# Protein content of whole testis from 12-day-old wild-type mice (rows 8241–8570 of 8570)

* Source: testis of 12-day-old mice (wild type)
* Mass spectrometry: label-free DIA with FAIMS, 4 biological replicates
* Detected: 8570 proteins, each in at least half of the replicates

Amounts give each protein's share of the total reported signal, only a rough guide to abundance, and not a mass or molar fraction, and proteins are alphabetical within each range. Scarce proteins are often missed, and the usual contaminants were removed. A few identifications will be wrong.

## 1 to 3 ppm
{"gene_name": "Acot6", "protein": "Acyl-coenzyme A thioesterase 6"}
{"gene_name": "Adam22", "protein": "Disintegrin and metalloproteinase domain-containing protein 22"}
{"gene_name": "Adamts5", "protein": "A disintegrin and metalloproteinase with thrombospondin motifs 5"}
{"gene_name": "Als2cl", "protein": "ALS2 C-terminal-like protein"}
{"gene_name": "Amotl2", "protein": "Angiomotin-like protein 2"}
{"gene_name": "Ank1", "protein": "Ankyrin-1"}
{"gene_name": "Anks3", "protein": "Ankyrin repeat and SAM domain-containing protein 3"}
{"gene_name": "Arhgap44", "protein": "Rho GTPase-activating protein 44"}
{"gene_name": "Arhgap6", "protein": "Rho GTPase-activating protein 6"}
{"gene_name": "Asb1", "protein": "Ankyrin repeat and SOCS box protein 1"}
{"gene_name": "Atg4c", "protein": "Cysteine protease ATG4C"}
{"gene_name": "Atp8b2", "protein": "Phospholipid-transporting ATPase ID"}
{"gene_name": "Bbs4", "protein": "BBSome complex member BBS4"}
{"gene_name": "Blzf1", "protein": "Golgin-45"}
{"gene_name": "Bnc2", "protein": "Zinc finger protein basonuclin-2"}
{"gene_name": "Btbd18", "protein": "BTB/POZ domain-containing protein 18"}
{"gene_name": "C2cd2l", "protein": "Phospholipid transfer protein C2CD2L"}
{"gene_name": "C2cd3", "protein": "C2 domain-containing protein 3"}
{"gene_name": "Cacnb3", "protein": "Voltage-dependent L-type calcium channel subunit beta-3"}
{"gene_name": "Ccdc152", "protein": "Coiled-coil domain containing 152"}
{"gene_name": "Ccdc170", "protein": "Coiled-coil domain containing 170"}
{"gene_name": "Ccdc172", "protein": "Coiled-coil domain-containing protein 172"}
{"gene_name": "Ccn2", "protein": "CCN family member 2"}
{"gene_name": "Ccser2", "protein": "Serine-rich coiled-coil domain-containing protein 2"}
{"gene_name": "Cd109", "protein": "CD109 antigen"}
{"gene_name": "Cdk20", "protein": "Cyclin-dependent kinase 20"}
{"gene_name": "Cep164", "protein": "Centrosomal protein of 164 kDa"}
{"gene_name": "Cep20", "protein": "Centrosomal protein 20"}
{"gene_name": "Cep44", "protein": "Centrosomal protein of 44 kDa"}
{"gene_name": "Ces1d", "protein": "Carboxylesterase 1D"}
{"gene_name": "Cibar1", "protein": "CBY1-interacting BAR domain-containing protein 1"}
{"gene_name": "Cinp", "protein": "Cyclin-dependent kinase 2-interacting protein"}
{"gene_name": "Cmtr2", "protein": "Cap-specific mRNA (nucleoside-2'-O-)-methyltransferase 2"}
{"gene_name": "Cox18", "protein": "Cytochrome c oxidase assembly protein COX18, mitochondrial"}
{"gene_name": "Cpeb4", "protein": "Cytoplasmic polyadenylation element-binding protein 4"}
{"gene_name": "Cracd", "protein": "Capping protein-inhibiting regulator of actin dynamics"}
{"gene_name": "Csnk1g2", "protein": "Casein kinase I isoform gamma-2"}
{"gene_name": "Ctnnd2", "protein": "Catenin delta-2"}
{"gene_name": "Cyp2j6", "protein": "Cytochrome P450 2J6"}
{"gene_name": "Cyp2j9", "protein": "Cytochrome P450 CYP2J9"}
{"gene_name": "Cyp39a1", "protein": "24-hydroxycholesterol 7-alpha-hydroxylase"}
{"gene_name": "Dalrd3", "protein": "DALR anticodon-binding domain-containing protein 3"}
{"gene_name": "Dcbld1", "protein": "Discoidin, CUB and LCCL domain-containing protein 1"}
{"gene_name": "Dclk2", "protein": "Serine/threonine-protein kinase DCLK2"}
{"gene_name": "Dgcr2", "protein": "Integral membrane protein DGCR2/IDD"}
{"gene_name": "Dhdds", "protein": "Dehydrodolichyl diphosphate synthase complex subunit Dhdds"}
{"gene_name": "Dixdc1", "protein": "Dixin"}
{"gene_name": "Dlg2", "protein": "Disks large homolog 2"}
{"gene_name": "Dnajc18", "protein": "DnaJ homolog subfamily C member 18"}
{"gene_name": "Dock4", "protein": "Dedicator of cytokinesis protein 4"}
{"gene_name": "Efna5", "protein": "Ephrin-A5"}
{"gene_name": "Enpp1", "protein": "Ectonucleotide pyrophosphatase/phosphodiesterase family member 1"}
{"gene_name": "Entpd4", "protein": "Ectonucleoside triphosphate diphosphohydrolase 4"}
{"gene_name": "Esco1", "protein": "N-acetyltransferase ESCO1"}
{"gene_name": "Exo1", "protein": "Exonuclease 1"}
{"gene_name": "Fam53a", "protein": "Protein FAM53A"}
{"gene_name": "Fbxl3", "protein": "F-box/LRR-repeat protein 3"}
{"gene_name": "Fbxl8", "protein": "F-box/LRR-repeat protein 8"}
{"gene_name": "Fem1c", "protein": "Protein fem-1 homolog C"}
{"gene_name": "Gas1", "protein": "Growth arrest-specific protein 1"}
{"gene_name": "Gbp1", "protein": "Guanylate-binding protein 1"}
{"gene_name": "Gcnt4", "protein": "Beta-1,3-galactosyl-O-glycosyl-glycoprotein beta-1,6-N-acetylglucosaminyltransferase 4"}
{"gene_name": "Gdap1l1", "protein": "Ganglioside-induced differentiation-associated protein 1-like 1"}
{"gene_name": "Grb7", "protein": "Growth factor receptor-bound protein 7"}
{"gene_name": "Hdac8", "protein": "Histone deacetylase 8"}
{"gene_name": "Hemk1", "protein": "MTRF1L release factor glutamine methyltransferase"}
{"gene_name": "Hid1", "protein": "Protein HID1"}
{"gene_name": "Igfbp6", "protein": "Insulin-like growth factor-binding protein 6"}
{"gene_name": "Ighv4-1", "protein": "Ig heavy chain V region 441"}
{"gene_name": "Ino80d", "protein": "INO80 complex subunit D"}
{"gene_name": "Insl3", "protein": "Insulin-like 3"}
{"gene_name": "Kbtbd8", "protein": "Kelch repeat and BTB domain-containing protein 8"}
{"gene_name": "Kcnh2", "protein": "Voltage-gated inwardly rectifying potassium channel KCNH2"}
{"gene_name": "Kdelr3", "protein": "ER lumen protein-retaining receptor 3"}
{"gene_name": "Kif24", "protein": "Kinesin-like protein KIF24"}
{"gene_name": "Leng9", "protein": "Leukocyte receptor cluster member 9"}
{"gene_name": "Lmo4", "protein": "LIM domain transcription factor LMO4"}
{"gene_name": "Lmo7", "protein": "LIM domain only 7"}
{"gene_name": "Magee1", "protein": "Melanoma-associated antigen E1"}
{"gene_name": "Mapkapk5", "protein": "MAP kinase-activated protein kinase 5"}
{"gene_name": "Mark1", "protein": "Serine/threonine-protein kinase MARK1"}
{"gene_name": "Mettl6", "protein": "tRNA N(3)-cytidine methyltransferase METTL6"}
{"gene_name": "Mid1", "protein": "E3 ubiquitin-protein ligase Midline-1"}
{"gene_name": "Miga1", "protein": "Mitoguardin 1"}
{"gene_name": "Mill2", "protein": "MHC class I-like protein MILL2"}
{"gene_name": "Mindy2", "protein": "Ubiquitin carboxyl-terminal hydrolase MINDY-2"}
{"gene_name": "Mllt3", "protein": "Protein AF-9"}
{"gene_name": "Mmadhc", "protein": "Cobalamin trafficking protein CblD"}
{"gene_name": "Mreg", "protein": "Melanoregulin"}
{"gene_name": "Mttp", "protein": "Microsomal triglyceride transfer protein large subunit"}
{"gene_name": "Mynn", "protein": "Myoneurin"}
{"gene_name": "N4bp3", "protein": "NEDD4-binding protein 3"}
{"gene_name": "Nckap5l", "protein": "Nck-associated protein 5-like"}
{"gene_name": "Ninj1", "protein": "Ninjurin-1"}
{"gene_name": "Noct", "protein": "Nocturnin"}
{"gene_name": "Nos1ap", "protein": "Carboxyl-terminal PDZ ligand of neuronal nitric oxide synthase protein"}
{"gene_name": "Nsl1", "protein": "Kinetochore-associated protein NSL1 homolog"}
{"gene_name": "Nudt15", "protein": "Nucleotide triphosphate diphosphatase NUDT15"}
{"gene_name": "Nynrin", "protein": "Protein NYNRIN"}
{"gene_name": "Oasl2", "protein": "2'-5'-oligoadenylate synthase-like protein 2"}
{"gene_name": "Olfml1", "protein": "Olfactomedin-like 1"}
{"gene_name": "Olfml2b", "protein": "Olfactomedin-like protein 2B"}
{"gene_name": "Osbpl3", "protein": "Oxysterol-binding protein-related protein 3"}
{"gene_name": "Otud3", "protein": "OTU domain-containing protein 3"}
{"gene_name": "Pdgfrb", "protein": "Platelet-derived growth factor receptor beta"}
{"gene_name": "Pdik1l", "protein": "Serine/threonine-protein kinase PDIK1L"}
{"gene_name": "Pdlim2", "protein": "PDZ and LIM domain protein 2"}
{"gene_name": "Pdss1", "protein": "All trans-polyprenyl-diphosphate synthase PDSS1"}
{"gene_name": "Phf20l1", "protein": "PHD finger protein 20-like protein 1"}
{"gene_name": "Pid1", "protein": "PTB-containing, cubilin and LRP1-interacting protein"}
{"gene_name": "Pigq", "protein": "Phosphatidylinositol N-acetylglucosaminyltransferase subunit Q"}
{"gene_name": "Pin1rt1", "protein": "Peptidyl-prolyl cis-trans isomerase"}
{"gene_name": "Pknox1", "protein": "Homeobox protein PKNOX1"}
{"gene_name": "Poln", "protein": "DNA polymerase nu"}
{"gene_name": "Prickle1", "protein": "Prickle-like protein 1"}
{"gene_name": "Prr14", "protein": "Proline-rich protein 14"}
{"gene_name": "Prr14l", "protein": "Proline rich 14-like"}
{"gene_name": "Psd3", "protein": "PH and SEC7 domain-containing protein 3"}
{"gene_name": "Ptprj", "protein": "Receptor-type tyrosine-protein phosphatase eta"}
{"gene_name": "Pygo2", "protein": "Pygopus 2"}
{"gene_name": "Q8R092", "protein": "Protein C1orf43 homolog"}
{"gene_name": "Rfx7", "protein": "DNA-binding protein RFX7"}
{"gene_name": "Rilp", "protein": "Rab-interacting lysosomal protein"}
{"gene_name": "Rilpl2", "protein": "RILP-like protein 2"}
{"gene_name": "Ripk4", "protein": "Receptor-interacting serine/threonine-protein kinase 4"}
{"gene_name": "Rnf149", "protein": "E3 ubiquitin-protein ligase RNF149"}
{"gene_name": "Rnf168", "protein": "E3 ubiquitin-protein ligase RNF168"}
{"gene_name": "Rnf169", "protein": "E3 ubiquitin-protein ligase RNF169"}
{"gene_name": "Rnf19a", "protein": "E3 ubiquitin-protein ligase RNF19A"}
{"gene_name": "Rnf6", "protein": "E3 ubiquitin-protein ligase RNF6"}
{"gene_name": "Rtel1", "protein": "Regulator of telomere elongation helicase 1"}
{"gene_name": "Samd4a", "protein": "Protein Smaug homolog 1"}
{"gene_name": "Samd9l", "protein": "Sterile alpha motif domain-containing protein 9-like"}
{"gene_name": "Sdccag8", "protein": "Serologically defined colon cancer antigen 8 homolog"}
{"gene_name": "Sema4c", "protein": "Semaphorin-4C"}
{"gene_name": "Sergef", "protein": "Secretion-regulating guanine nucleotide exchange factor"}
{"gene_name": "Serpina5", "protein": "Plasma serine protease inhibitor"}
{"gene_name": "Sgcb", "protein": "Beta-sarcoglycan"}
{"gene_name": "Sh2d3c", "protein": "SH2 domain-containing protein 3C"}
{"gene_name": "Sh3bp5", "protein": "SH3 domain-binding protein 5"}
{"gene_name": "Shcbp1l", "protein": "Testicular spindle-associated protein SHCBP1L"}
{"gene_name": "Siah1b", "protein": "E3 ubiquitin-protein ligase SIAH1B"}
{"gene_name": "Skap2", "protein": "Src kinase-associated phosphoprotein 2"}
{"gene_name": "Slc45a4", "protein": "Solute carrier family 45 member 4"}
{"gene_name": "Slfn5", "protein": "Schlafen family member 5"}
{"gene_name": "Spop", "protein": "Speckle-type POZ protein"}
{"gene_name": "Sprtn", "protein": "DNA-dependent metalloprotease SPRTN"}
{"gene_name": "Srr", "protein": "Serine racemase"}
{"gene_name": "Ss18l2", "protein": "SS18-like protein 2"}
{"gene_name": "Stambpl1", "protein": "AMSH-like protease"}
{"gene_name": "Stk36", "protein": "Serine/threonine-protein kinase 36"}
{"gene_name": "Stx2", "protein": "Syntaxin-2"}
{"gene_name": "Sult5a1", "protein": "Sulfotransferase"}
{"gene_name": "Syn2", "protein": "Synapsin-2"}
{"gene_name": "Tcf4", "protein": "Transcription factor 4"}
{"gene_name": "Tcfl5", "protein": "Tcfl5 protein"}
{"gene_name": "Tctn3", "protein": "Tectonic-3"}
{"gene_name": "Tent2", "protein": "Poly(A) RNA polymerase GLD2"}
{"gene_name": "Tep1", "protein": "Telomerase protein component 1"}
{"gene_name": "Tgfb2", "protein": "Transforming growth factor beta-2 proprotein"}
{"gene_name": "Tmbim6", "protein": "Bax inhibitor 1"}
{"gene_name": "Tmc7", "protein": "Transmembrane channel-like protein 7"}
{"gene_name": "Tmco3", "protein": "Transmembrane and coiled-coil domain-containing protein 3"}
{"gene_name": "Tnc", "protein": "Tenascin"}
{"gene_name": "Tnfaip8", "protein": "Tumor necrosis factor alpha-induced protein 8"}
{"gene_name": "Tnrc18", "protein": "Trinucleotide repeat-containing gene 18 protein"}
{"gene_name": "Topors", "protein": "E3 ubiquitin-protein ligase Topors"}
{"gene_name": "Traf4", "protein": "TNF receptor-associated factor 4"}
{"gene_name": "Tro", "protein": "Tro protein"}
{"gene_name": "Trpm4", "protein": "Transient receptor potential cation channel subfamily M member 4"}
{"gene_name": "Tshz2", "protein": "Teashirt homolog 2"}
{"gene_name": "Ttll5", "protein": "Tubulin polyglutamylase TTLL5"}
{"gene_name": "Twnk", "protein": "Twinkle mtDNA helicase"}
{"gene_name": "Ube2l6", "protein": "Ubiquitin/ISG15-conjugating enzyme E2 L6"}
{"gene_name": "Ulk2", "protein": "Serine/threonine-protein kinase ULK2"}
{"gene_name": "Usp46", "protein": "Ubiquitin carboxyl-terminal hydrolase 46"}
{"gene_name": "Utf1", "protein": "Undifferentiated embryonic cell transcription factor 1"}
{"gene_name": "Uty", "protein": "Histone demethylase UTY"}
{"gene_name": "Vezf1", "protein": "Vascular endothelial zinc finger 1"}
{"gene_name": "Vezt", "protein": "Vezatin"}
{"gene_name": "Vwf", "protein": "von Willebrand factor"}
{"gene_name": "Wnt5a", "protein": "Protein Wnt-5a"}
{"gene_name": "Xaf1", "protein": "XIAP-associated factor 1"}
{"gene_name": "Zbtb10", "protein": "Zinc finger and BTB domain containing 10"}
{"gene_name": "Zbtb21", "protein": "Zinc finger and BTB domain containing 21"}
{"gene_name": "Zbtb47", "protein": "Zinc finger protein 651"}
{"gene_name": "Zcchc4", "protein": "rRNA N(6)-adenosine-methyltransferase ZCCHC4"}
{"gene_name": "Zeb2", "protein": "Zinc finger E-box-binding homeobox 2"}
{"gene_name": "Zfhx3", "protein": "Zinc finger homeobox protein 3"}
{"gene_name": "Zfp395", "protein": "Zinc finger protein 395"}
{"gene_name": "Zfp407", "protein": "Zinc finger protein 407"}
{"gene_name": "Zfp646", "protein": "Zinc finger protein 646"}
{"gene_name": "Zfp825", "protein": "Zinc finger protein 825"}
{"gene_name": "Zgrf1", "protein": "5'-3' DNA helicase ZGRF1"}
{"gene_name": "Zmym6", "protein": "Zinc finger, MYM-type 6"}
{"gene_name": "Zmynd19", "protein": "Zinc finger MYND domain-containing protein 19"}
{"gene_name": "Znf467", "protein": "Zinc finger protein 467"}
{"gene_name": "Znf618", "protein": "Zinc finger protein 618"}
{"gene_name": "Znf740", "protein": "Zinc finger protein 740"}
{"gene_name": "Znf768", "protein": "Zinc finger protein 768"}
{"gene_name": "Zscan18", "protein": "Zinc finger and SCAN domain containing 18"}

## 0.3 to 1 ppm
{"gene": "A1bg", "protein": "Alpha-1B-glycoprotein"}
{"gene": "Acap3", "protein": "Arf-GAP with coiled-coil, ANK repeat and PH domain-containing protein"}
{"gene": "Ammecr1l", "protein": "AMMECR1-like protein"}
{"gene": "Ang", "protein": "Angiogenin"}
{"gene": "Angptl1", "protein": "Angiopoietin-related protein 1"}
{"gene": "Arhgef5", "protein": "Rho guanine nucleotide exchange factor 5"}
{"gene": "Aste1", "protein": "Single-strand DNA endonuclease ASTE1"}
{"gene": "Ca13", "protein": "Carbonic anhydrase 13"}
{"gene": "Calcrl", "protein": "Calcitonin gene-related peptide type 1 receptor"}
{"gene": "Ccdc171", "protein": "Coiled-coil domain-containing protein 171"}
{"gene": "Ccdc57", "protein": "Coiled-coil domain-containing protein 57"}
{"gene": "Cd151", "protein": "CD151 antigen"}
{"gene": "Cd36", "protein": "Platelet glycoprotein 4"}
{"gene": "Cdkn2d", "protein": "Cyclin-dependent kinase 4 inhibitor D"}
{"gene": "Cep128", "protein": "Centrosomal protein of 128 kDa"}
{"gene": "Ckmt1", "protein": "Creatine kinase U-type, mitochondrial"}
{"gene": "Cplane1", "protein": "Ciliogenesis and planar polarity effector 1"}
{"gene": "Cryab", "protein": "Alpha-crystallin B chain"}
{"gene": "Cspp1", "protein": "Centrosome and spindle pole associated protein 1"}
{"gene": "Cyp7b1", "protein": "Cytochrome P450 7B1"}
{"gene": "Dmrtc1b", "protein": "DMRT-like family C1b"}
{"gene": "Dnajc27", "protein": "DnaJ homolog subfamily C member 27"}
{"gene": "Dtwd2", "protein": "tRNA-uridine aminocarboxypropyltransferase 2"}
{"gene": "Dtx3l", "protein": "E3 ubiquitin-protein ligase DTX3L"}
{"gene": "Dvl1", "protein": "Segment polarity protein dishevelled homolog DVL-1"}
{"gene": "Esrra", "protein": "Steroid hormone receptor ERR1"}
{"gene": "Fam178b", "protein": "Protein FAM178B"}
{"gene": "Fbxl4", "protein": "F-box/LRR-repeat protein 4"}
{"gene": "Fbxo34", "protein": "F-box only protein 34"}
{"gene": "Fbxo5", "protein": "F-box only protein 5"}
{"gene": "Fbxw5", "protein": "F-box/WD repeat-containing protein 5"}
{"gene": "Flrt1", "protein": "Leucine-rich repeat transmembrane protein FLRT1"}
{"gene": "Fuom", "protein": "Fucose mutarotase"}
{"gene": "Fv1", "protein": "Friend virus susceptibility protein 1"}
{"gene": "Fzr1", "protein": "Fizzy-related protein homolog"}
{"gene": "Gemin8", "protein": "Gem-associated protein 8"}
{"gene": "Gfra3", "protein": "GDNF family receptor alpha-3"}
{"gene": "Ggt7", "protein": "Glutathione hydrolase 7"}
{"gene": "Gli3", "protein": "Transcriptional activator GLI3"}
{"gene": "Gm56451", "protein": "Predicted gene, 56451"}
{"gene": "Haspin", "protein": "Serine/threonine-protein kinase haspin"}
{"gene": "Herc3", "protein": "Hect domain and RLD 3"}
{"gene": "Hinfp", "protein": "Histone H4 transcription factor"}
{"gene": "Hmcn1", "protein": "Hemicentin-1"}
{"gene": "Hmgn1", "protein": "Non-histone chromosomal protein HMG-14"}
{"gene": "Hsf2", "protein": "Heat shock factor protein 2"}
{"gene": "Inpp4b", "protein": "Type II inositol 3,4-bisphosphate 4-phosphatase"}
{"gene": "Ints6l", "protein": "Integrator complex subunit 6-like"}
{"gene": "Ippk", "protein": "Inositol-pentakisphosphate 2-kinase"}
{"gene": "Irak4", "protein": "Interleukin-1 receptor-associated kinase 4"}
{"gene": "Jkamp", "protein": "JNK1/MAPK8-associated membrane protein"}
{"gene": "Kdm6b", "protein": "Lysine-specific demethylase 6B"}
{"gene": "Kifc3", "protein": "Kinesin-like protein KIFC3"}
{"gene": "Klhl23", "protein": "Kelch-like protein 23"}
{"gene": "Klhl8", "protein": "Kelch-like protein 8"}
{"gene": "Lats2", "protein": "Serine/threonine-protein kinase LATS2"}
{"gene": "Lcorl", "protein": "Ligand-dependent nuclear receptor corepressor-like protein"}
{"gene": "Ldhc", "protein": "L-lactate dehydrogenase C chain"}
{"gene": "Lin54", "protein": "Protein lin-54 homolog"}
{"gene": "Lrrcc1", "protein": "Leucine-rich repeat and coiled-coil domain-containing protein 1"}
{"gene": "Ly6h", "protein": "Lymphocyte antigen 6H"}
{"gene": "Mast4", "protein": "Microtubule-associated serine/threonine-protein kinase 4"}
{"gene": "Mcf2", "protein": "Mcf.2 transforming sequence"}
{"gene": "Mdm1", "protein": "Nuclear protein MDM1"}
{"gene": "Mdm4", "protein": "Protein Mdm4"}
{"gene": "Mettl15", "protein": "12S rRNA N(4)-cytidine methyltransferase METTL15"}
{"gene": "Mmp2", "protein": "72 kDa type IV collagenase"}
{"gene": "Mpnd", "protein": "MPN domain-containing protein"}
{"gene": "Mpped2", "protein": "Metallophosphoesterase MPPED2"}
{"gene": "Mtf1", "protein": "Metal regulatory transcription factor 1"}
{"gene": "Nek8", "protein": "Serine/threonine-protein kinase Nek8"}
{"gene": "Ogfod2", "protein": "2-oxoglutarate and iron-dependent oxygenase domain-containing protein 2"}
{"gene": "Plcb1", "protein": "1-phosphatidylinositol 4,5-bisphosphate phosphodiesterase beta-1"}
{"gene": "Plxna3", "protein": "Plexin-A3"}
{"gene": "Plxna4", "protein": "Plexin-A4"}
{"gene": "Rapgef5", "protein": "Rap guanine nucleotide exchange factor 5"}
{"gene": "Rdh12", "protein": "Retinol dehydrogenase 12"}
{"gene": "Rin2", "protein": "Ras and Rab interactor 2"}
{"gene": "Rsbn1", "protein": "Lysine-specific demethylase 9"}
{"gene": "Rsl1", "protein": "Regulator of sex limited protein 1"}
{"gene": "S100a3", "protein": "Protein S100-A3"}
{"gene": "Sacs", "protein": "Sacsin"}
{"gene": "Sanbr", "protein": "SANT and BTB domain regulator of class switch recombination"}
{"gene": "Sdk2", "protein": "Protein sidekick-2"}
{"gene": "Serpina7", "protein": "Thyroxine-binding globulin"}
{"gene": "Shank3", "protein": "SH3 and multiple ankyrin repeat domains protein 3"}
{"gene": "Slc16a2", "protein": "Monocarboxylate transporter 8"}
{"gene": "Snapc2", "protein": "snRNA-activating protein complex subunit 2"}
{"gene": "Stoml1", "protein": "Stomatin-like protein 1"}
{"gene": "Syde1", "protein": "Rho GTPase-activating protein SYDE1"}
{"gene": "Tchh", "protein": "Trichohyalin"}
{"gene": "Tctn1", "protein": "Tectonic-1"}
{"gene": "Tdrd5", "protein": "Tudor domain-containing protein 5"}
{"gene": "Tet3", "protein": "Methylcytosine dioxygenase TET3"}
{"gene": "Themis2", "protein": "Protein THEMIS2"}
{"gene": "Tmem176b", "protein": "Transmembrane protein 176B"}
{"gene": "Tmem63b", "protein": "Mechanosensitive cation channel TMEM63B"}
{"gene": "Usp45", "protein": "Ubiquitin carboxyl-terminal hydrolase 45"}
{"gene": "Vangl1", "protein": "Vang-like protein 1"}
{"gene": "Vat1l", "protein": "Synaptic vesicle membrane protein VAT-1 homolog-like"}
{"gene": "Zbed6", "protein": "Zinc finger BED domain-containing protein 6"}
{"gene": "Zfp777", "protein": "Zinc finger protein 777"}
{"gene": "Zfp930", "protein": "Zinc finger protein 930"}
{"gene": "Zfy1", "protein": "Zinc finger Y-chromosomal protein 1"}
{"gene": "Zfy2", "protein": "Zinc finger Y-chromosomal protein 2"}
{"gene": "Znf131", "protein": "Zinc finger protein 131"}
{"gene": "Znf260", "protein": "Zinc finger protein 260"}
{"gene": "Znf263", "protein": "Zinc finger protein 263"}
{"gene": "Znf277", "protein": "Zinc finger protein 277"}
{"gene": "Znf319", "protein": "Zinc finger protein 319"}
{"gene": "Zscan25", "protein": "Zinc finger and SCAN domain-containing protein 21"}

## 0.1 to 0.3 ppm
{"gene": "Alox15", "protein_name": "Polyunsaturated fatty acid lipoxygenase ALOX15"}
{"gene": "C1qtnf3", "protein_name": "Complement C1q tumor necrosis factor-related protein 3"}
{"gene": "Cacna2d2", "protein_name": "Voltage-dependent calcium channel subunit alpha-2/delta-2"}
{"gene": "Cadps2", "protein_name": "Calcium-dependent secretion activator 2"}
{"gene": "Cep63", "protein_name": "Centrosomal protein of 63 kDa"}
{"gene": "Grhl1", "protein_name": "Grainyhead-like protein 1 homolog"}
{"gene": "Hmgcr", "protein_name": "3-hydroxy-3-methylglutaryl-coenzyme A reductase"}
{"gene": "Nudt22", "protein_name": "Uridine diphosphate glucose pyrophosphatase NUDT22"}
{"gene": "Pik3cd", "protein_name": "Phosphatidylinositol 4,5-bisphosphate 3-kinase catalytic subunit delta isoform"}
{"gene": "Rasa4", "protein_name": "Ras GTPase-activating protein 4"}
{"gene": "Sh3rf1", "protein_name": "E3 ubiquitin-protein ligase SH3RF1"}
{"gene": "Trim52", "protein_name": "Tripartite motif-containing 52"}
{"gene": "Ulk4", "protein_name": "Serine/threonine-protein kinase ULK4"}
{"gene": "Xpnpep2", "protein_name": "Xaa-Pro aminopeptidase 2"}
{"gene": "Zfp1006", "protein_name": "RIKEN cDNA 2610044O15 gene"}
{"gene": "Zfp275", "protein_name": "Zinc finger protein 275"}

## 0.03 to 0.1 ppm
{"gene": "Zfp707", "description": "Zinc finger protein 707"}
{"gene": "Zfp729b", "description": "AA987161 protein"}